Title: TMEM65 – Transmembrane protein 65, Sus scrofa [A0A287A183]

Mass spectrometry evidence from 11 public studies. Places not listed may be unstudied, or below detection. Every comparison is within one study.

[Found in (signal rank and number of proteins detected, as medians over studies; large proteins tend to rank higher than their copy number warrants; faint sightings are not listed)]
- heart left ventricle — #480 of 3500 (1 study)
- heart — #500 of 2400 (1 study)
- sperm — #590 of 1300 (1 study)
- anterior pituitary cells — #1400 of 6400 (1 study)
- longissimus dorsi muscle — #1400 of 5100 (1 study)
- caudate nucleus — #1800 of 5100 (1 study)
- sperm — #1100 of 1700 (1 study)
- pituitary gland — #2500 of 6400 (1 study)
- duodenum — #1900 of 3500 (1 study)
- cerebral cortex — #2300 of 4600 (1 study)
- pancreas — #3100 of 6900 (1 study)
- pancreatic ductal organoids — #4100 of 8300 (1 study)

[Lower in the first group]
- 6 months vs 0 months old, large-body Lijiang pigs [longissimus dorsi muscle of large-body Lijiang pigs]: 1.7x (n=3)
- 6 months vs 0 months old, small-body Lijiang pigs [longissimus dorsi muscle of small-body Lijiang pigs]: 4.2x (n=3)